**Regulator of nonsense transcripts 1 (Upf1), Mus musculus (entries 1 to 225 of 450)**

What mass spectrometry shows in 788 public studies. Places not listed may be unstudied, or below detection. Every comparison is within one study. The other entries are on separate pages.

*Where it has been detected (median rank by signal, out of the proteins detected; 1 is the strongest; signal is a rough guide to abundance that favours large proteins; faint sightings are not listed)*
• B16-F10 cells — rank 130 of 7400 (1 study)
• activated CD4+ T cells — rank 140 of 4600 (2 studies, 110 to 170)
• B16 cells — rank 160 of 5600 (1 study)
• NSC-34 cells — rank 210 of 6300 (1 study)
• N9 microglia — rank 230 of 6300 (1 study)
• muscle satellite cells — rank 160 of 2700 (1 study)
• cortical astrocytes — rank 260 of 6500 (1 study)
• blood progenitor cells — rank 310 of 8300 (1 study)
• late 1-cell embryo — rank 270 of 5200 (2 studies, 220 to 320)
• MutuDC cells — rank 300 of 6400 (1 study)
• MH22a cells — rank 300 of 6300 (1 study)
• spinal cord neural stem cells — rank 280 of 5400 (1 study)
• embryo head — rank 330 of 7400 (1 study)
• LLC cells — rank 280 of 5500 (1 study)
• spermatogonia — rank 300 of 5900 (2 studies, 200 to 410)
• retinal progenitor cells — rank 270 of 4700 (1 study)
• lymph node T cells — rank 330 of 7000 (1 study)
• CLU177 cells — rank 260 of 4100 (1 study)
• spinal cord stem cell cultures — rank 290 of 4900 (1 study)
• mini-oocytes — rank 320 of 6000 (1 study)
• LM3 cells — rank 310 of 5800 (1 study)
• round spermatids — rank 330 of 6100 (2 studies, 130 to 530)
• E0771 cells — rank 340 of 6000 (1 study)
• fibroblasts — rank 350 of 6400 (2 studies, 240 to 470)
• spermatocytes — rank 380 of 7000 (1 study)
• neocortex — rank 340 of 5100 (1 study)
• lung adenocarcinoma cells — rank 360 of 5500 (1 study)
• glomeruli — rank 480 of 9700 (1 study)
• MII oocytes — rank 300 of 3800 (4 studies, 260 to 430)
• Th2 cells — rank 430 of 7200 (2 studies, 320 to 550)
• germinal vesicle oocytes — rank 320 of 3800 (2 studies, 290 to 350)
• anterior presomitic mesoderm — rank 450 of 7500 (1 study)
• somites — rank 450 of 7500 (1 study)
• cortical neurons (Mus musculus with West Nile virus) — rank 370 of 4800 (1 study)
• ML-1 cells — rank 450 of 7000 (1 study)
• kidney medullary cells — rank 350 of 4200 (1 study)
• Ba/F3 cells — rank 380 of 4900 (3 studies, 350 to 400)
• posterior presomitic mesoderm — rank 470 of 7400 (1 study)
• embryo — rank 420 of 5400 (2 studies, 340 to 490)
• colon epithelium (Mus musculus with Citrobacter rodentium) — rank 460 of 6300 (1 study)
• lung fibroblasts — rank 480 of 7100 (1 study)
• forebrain — rank 500 of 7600 (1 study)
• head — rank 450 of 5800 (1 study)
• KP-1 cells — rank 360 of 3600 (1 study)
• bone marrow pro/pre-B cells — rank 400 of 4200 (1 study)
• induced regulatory T cells — rank 380 of 3800 (1 study)
• activated B cells — rank 550 of 7800 (2 studies, 510 to 600)
• preCFU-E bone marrow progenitors — rank 420 of 4400 (1 study)
• mIMCD-3 cells — rank 460 of 5100 (2 studies, 350 to 580)
• Hoxb8-FL cells — rank 340 of 2600 (1 study)
• thalamus — rank 620 of 8800 (1 study)
• cortical cultures (Mus musculus with Human alphaherpesvirus 1) — rank 420 of 4100 (1 study)
• cytotoxic T cells — rank 540 of 6600 (5 studies, 400 to 600)
• AML cells — rank 500 of 5600 (1 study)
• 1-cell embryo — rank 300 of 2000 (2 studies, 290 to 310)
• colon (Mus musculus with Citrobacter rodentium) — rank 460 of 4700 (1 study)
• lung tumor — rank 490 of 5000 (2 studies, 320 to 650)
• gastruloids — rank 490 of 5000 (1 study)
• preMegE bone marrow progenitors — rank 450 of 4200 (1 study)
• Pfa1 cells — rank 450 of 4100 (1 study)
• full-grown oocytes — rank 410 of 3200 (2 studies)
• activated splenocytes — rank 520 of 5000 (1 study)
• NCU10K cells — rank 450 of 3600 (1 study)
• podocytes — rank 550 of 5500 (2 studies, 420 to 690)
• cortical cultures — rank 490 of 4200 (1 study)
• lineage-negative bone marrow cells — rank 480 of 4000 (1 study)
• embryonic stem cells — rank 540 of 4900 (26 studies, middle half 370 to 740)
• pericytes — rank 550 of 5000 (1 study)
• NIH-3T3 cells — rank 530 of 4600 (8 studies, middle half 500 to 730)
• dorsal root ganglion — rank 700 of 7900 (3 studies, 580 to 770)
• CT26 cells — rank 360 of 2100 (1 study)
• alveolar type 2 cells — rank 490 of 3700 (1 study)
• forebrain excitatory neurons — rank 550 of 4700 (1 study)
• metaphase II oocytes — rank 330 of 1600 (1 study)
• pluripotent stem cells — rank 680 of 7000 (1 study)
• liver endothelial cells — rank 520 of 4100 (1 study)
• T-cell blasts — rank 530 of 4100 (1 study)
• cecal submucosal edema — rank 380 of 2100 (1 study)
• iKras PDAC cells — rank 600 of 5100 (1 study)
• spleen B cells — rank 650 of 5900 (2 studies, 620 to 690)
• pancreatic cancer organoids — rank 610 of 5100 (1 study)
• spleen — rank 690 of 6300 (12 studies, middle half 620 to 1200)
• KPK cells — rank 530 of 3700 (1 study)
• blastocyst — rank 590 of 4300 (4 studies, 520 to 1000)
• MPC3 cells — rank 460 of 2500 (1 study)
• oocytes — rank 410 of 2000 (8 studies, middle half 250 to 450)
• dorsal root ganglion macrophages — rank 400 of 1900 (1 study)
• B cells — rank 720 of 6000 (3 studies, 300 to 920)
• pancreatic epithelial cells — rank 680 of 5400 (1 study)
• CD8+ T cells — rank 740 of 6500 (15 studies, middle half 520 to 1000)
• liver sinusoidal endothelial cells — rank 750 of 6500 (1 study)
• small cell lung cancer cells — rank 700 of 5700 (1 study)
• testis — rank 670 of 5200 (9 studies, middle half 410 to 1000)
• BMA3.1A7 cells — rank 700 of 5500 (1 study)
• bone marrow monocytes — rank 610 of 4100 (1 study)
• lung tumor-derived cells — rank 410 of 1800 (1 study)
• skin fibroblasts — rank 710 of 5400 (1 study)
• naive CD4+ T cells — rank 570 of 3500 (4 studies, 360 to 1300)
• small intestine — rank 700 of 5200 (3 studies, 470 to 1900)
• gastric epithelial cells — rank 650 of 4400 (1 study)
• diaphragm — rank 780 of 6100 (1 study)
• bone marrow inflammatory monocytes — rank 820 of 6700 (1 study)
• distal colon — rank 790 of 6000 (1 study)
• primary myoblasts — rank 730 of 5000 (2 studies, 540 to 920)
• TtT/GF cells — rank 460 of 2000 (1 study)
• thymus — rank 930 of 7800 (3 studies, 470 to 1100)
• colon epithelial cells — rank 720 of 4700 (5 studies, 200 to 1500)
• C2C12 cells — rank 820 of 6100 (2 studies, 770 to 870)
• hematopoietic stem cells — rank 740 of 4900 (2 studies, 530 to 940)
• embryonic fibroblasts — rank 730 of 4800 (26 studies, middle half 560 to 960)
• leukemia stem cells — rank 820 of 6100 (2 studies, 590 to 1100)
• preosteoclasts — rank 800 of 5600 (1 study)
• MEF cells — rank 770 of 5100 (1 study)
• bEnd.3 cells — rank 790 of 5300 (2 studies, 650 to 930)
• mast cells — rank 890 of 6600 (1 study)
• proximal colon — rank 850 of 5900 (1 study)
• RAW264.7 cells — rank 790 of 5100 (4 studies, 290 to 1100)
• hippocampal slice culture — rank 470 of 1800 (1 study)
• kidney glomerulus — rank 1000 of 8800 (1 study)
• neuroblastoma tumor — rank 1000 of 8200 (2 studies, 840 to 1200)
• large intestine — rank 960 of 7300 (1 study)
• J774A.1 cells — rank 640 of 3200 (2 studies, 280 to 1000)
• Hepa 1-6 cells — rank 1000 of 7800 (1 study)
• paw skin — rank 950 of 6900 (2 studies, 810 to 1100)
• tenocytes — rank 900 of 6200 (1 study)
• natural killer cells — rank 770 of 4600 (2 studies, 590 to 960)
• AML12 cells — rank 740 of 4100 (3 studies, 670 to 970)
• naive CD8+ T cells — rank 800 of 4700 (2 studies, 590 to 1000)
• immortalized macrophages — rank 680 of 3400 (2 studies, 420 to 950)
• IMG microglial cells — rank 1000 of 7700 (2 studies, 940 to 1100)
• back skin — rank 700 of 3600 (1 study)
• neural retina — rank 930 of 6200 (2 studies, 640 to 1200)
• Th17 cells — rank 790 of 4600 (2 studies, 740 to 850)
• tail tendon — rank 570 of 2300 (1 study)
• cancer-associated fibroblasts — rank 880 of 5500 (1 study)
• spinal cord macrophages — rank 1100 of 8400 (1 study)
• glomerular endothelial cells — rank 750 of 4000 (1 study)
• mesangial cells — rank 710 of 3500 (1 study)
• alveolar macrophages — rank 760 of 4000 (1 study)
• glomerulus — rank 780 of 4200 (5 studies, 560 to 1400)
• hippocampal neurons — rank 1000 of 7300 (2 studies, 960 to 1100)
• cortical neurons — rank 850 of 4900 (9 studies, middle half 590 to 1300)
• ovary — rank 1000 of 6900 (2 studies, 710 to 1300)
• ileum — rank 760 of 3800 (2 studies, 750 to 780)
• BV-2 cells — rank 960 of 6000 (5 studies, 680 to 1300)
• astrocytes — rank 1000 of 6800 (2 studies, 700 to 1400)
• forepaw — rank 730 of 3500 (1 study)
• LSK hematopoietic stem and progenitor cells — rank 490 of 1500 (1 study)
• cardiomyocytes — rank 930 of 5500 (3 studies, 830 to 1600)
• prefrontal cortex — rank 950 of 5600 (4 studies, 500 to 1200)
• CD4+ T cells — rank 1000 of 6600 (8 studies, middle half 770 to 1200)
• Neuro-2a cells — rank 920 of 5200 (4 studies, 540 to 1200)
• neural stem cells — rank 760 of 3600 (4 studies, 410 to 1100)
• T cells — rank 1000 of 6100 (3 studies, 310 to 1100)
• bone marrow neutrophils — rank 800 of 3700 (4 studies, 470 to 1500)
• osteoclasts — rank 770 of 3400 (1 study)
• Pfa1 embryonic fibroblasts — rank 580 of 1900 (1 study)
• Y1 cells — rank 780 of 3400 (1 study)
• late 2-cell embryo — rank 960 of 5200 (2 studies, 900 to 1000)
• jejunum — rank 990 of 5400 (3 studies, 930 to 1300)
• bone marrow — rank 900 of 4400 (4 studies, 510 to 1500)
• J774A.1 cells (Mus musculus with Mycobacterium smegmatis) — rank 280 of 430 (1 study)
• RAW264.7 cells (Mus musculus with Streptococcus suis) — rank 720 of 2800 (1 study)
• spleen T cells — rank 790 of 3300 (1 study)
• type II pneumocytes — rank 560 of 1600 (1 study)
• submandibular gland — rank 870 of 3900 (1 study)
• cortical thymic epithelial cells — rank 760 of 2900 (1 study)
• hematopoietic progenitor cells — rank 1100 of 6600 (1 study)
• reprogrammed hepatocytes — rank 870 of 3800 (1 study)
• pancreatic cancer cells — rank 1200 of 7100 (1 study)
• intestinal crypts — rank 870 of 3800 (2 studies, 740 to 1000)
• sublingual gland — rank 890 of 3900 (1 study)
• hepatocytes — rank 1200 of 6600 (3 studies, 640 to 2500)
• intestinal organoids — rank 970 of 4600 (3 studies, 480 to 1000)
• pre-B cells — rank 790 of 3000 (2 studies, 380 to 1200)
• cardiac outflow tract — rank 1100 of 6200 (1 study)
• thoracic aorta — rank 1300 of 7900 (1 study)
• 8-cell embryo — rank 910 of 3900 (2 studies, 860 to 950)
• pancreas — rank 1200 of 7000 (3 studies, 140 to 1600)
• immortalized bone marrow-derived macrophages — rank 970 of 4400 (5 studies, 420 to 1200)
• neural progenitor cells — rank 710 of 2400 (3 studies, 480 to 860)
• CGR8 cells — rank 1100 of 6000 (1 study)
• lens — rank 820 of 3100 (2 studies, 630 to 1000)
• inhibitory forebrain neurons — rank 920 of 3800 (1 study)
• hepatoma cells — rank 1400 of 8600 (1 study)
• colon crypt stem cells — rank 610 of 1600 (1 study)
• bone marrow-derived macrophages — rank 910 of 3600 (13 studies, middle half 630 to 1300)
• cecum — rank 1000 of 4200 (1 study)
• cultured microglia — rank 1300 of 7000 (1 study)
• stomach — rank 1400 of 7700 (3 studies, 980 to 1800)
• retina — rank 870 of 3100 (15 studies, middle half 730 to 1200)
• EpH4 cells — rank 670 of 1800 (1 study)
• gonadal adipose tissue — rank 1300 of 6400 (1 study)
• back skin dermis — rank 700 of 1900 (1 study)
• midbrain — rank 1100 of 5100 (1 study)
• lung — rank 1200 of 5400 (18 studies, middle half 1000 to 1600)
• lymph node fibroblastic reticular cells — rank 850 of 2800 (1 study)
• Paneth cells (Mus musculus with Salmonella enterica) — rank 1100 of 4600 (1 study)
• muscle stem cells — rank 1200 of 5900 (2 studies, 940 to 1500)
• liver — rank 1100 of 4800 (85 studies, middle half 770 to 1400)
• heart left ventricle — rank 1100 of 4200 (5 studies, 560 to 1300)
• Paneth cells — rank 1100 of 4600 (1 study)
• right atrium — rank 1300 of 5500 (2 studies, 1100 to 1400)
• dentate gyrus granule cell layer — rank 1000 of 3700 (1 study)
• colon absorptive progenitor cells — rank 690 of 1600 (1 study)
• 4-cell embryo — rank 1000 of 3600 (2 studies, 1000 to 1100)
• left atrium — rank 1200 of 5300 (2 studies, 1100 to 1400)
• intestine — rank 1300 of 6000 (4 studies, 570 to 2900)
• macrophages — rank 1300 of 5500 (2 studies, 1100 to 1400)
• embryonic cerebral cortex — rank 1300 of 6200 (2 studies, 1200 to 1500)
• cortical projection neurons — rank 650 of 1400 (1 study)
• hippocampal CA pyramidal cell layer — rank 1100 of 3800 (1 study)
• Hoxb8 progenitor cells — rank 1200 of 4800 (1 study)
• C2C12 myoblasts — rank 720 of 1700 (1 study)
• kidney tubules — rank 1400 of 6100 (2 studies, 1300 to 1500)
• pancreatic islets — rank 1400 of 5900 (5 studies, 800 to 1700)
• morula — rank 870 of 2400 (4 studies, 710 to 1300)
• kidney — rank 1300 of 5200 (23 studies, middle half 1000 to 1500)
• subcutaneous white adipose tissue — rank 1400 of 6100 (3 studies, 1300 to 2000)
• microglia — rank 1400 of 5600 (10 studies, middle half 1000 to 1500)
• lung neutrophils — rank 1100 of 4000 (2 studies, 930 to 1400)
• muscle — rank 1100 of 3500 (2 studies, 1000 to 1200)
• brain — rank 1300 of 5000 (43 studies, middle half 960 to 1700)
• bone marrow-derived dendritic cells (Mus musculus with Murine coronavirus) — rank 940 of 2600 (1 study)
• bone marrow-derived macrophages (Mus musculus with Mycobacterium avium) — rank 870 of 2100 (1 study)